== Brugia malayi ATP synthase subunit alpha (Bm13837) [A0A0K0IZ73] ==

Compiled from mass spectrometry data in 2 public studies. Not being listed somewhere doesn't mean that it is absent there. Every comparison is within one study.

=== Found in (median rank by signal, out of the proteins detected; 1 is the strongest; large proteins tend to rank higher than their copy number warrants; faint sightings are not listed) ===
- microfilariae (Brugia malayi with Wolbachia endosymbiont of Brugia malayi) | no. 56 of 1200 (1 study)
- adult male worm (Brugia malayi with Wolbachia endosymbiont of Brugia malayi) | no. 49 of 700 (1 study)
- adult female worm (Brugia malayi with Wolbachia endosymbiont of Brugia malayi) | no. 61 of 670 (1 study)

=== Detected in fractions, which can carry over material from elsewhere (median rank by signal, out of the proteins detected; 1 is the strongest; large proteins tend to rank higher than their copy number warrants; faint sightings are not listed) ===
- adult female worm, membranes (Brugia malayi with Wolbachia endosymbiont of Brugia malayi) | no. 100 of 630 (1 study)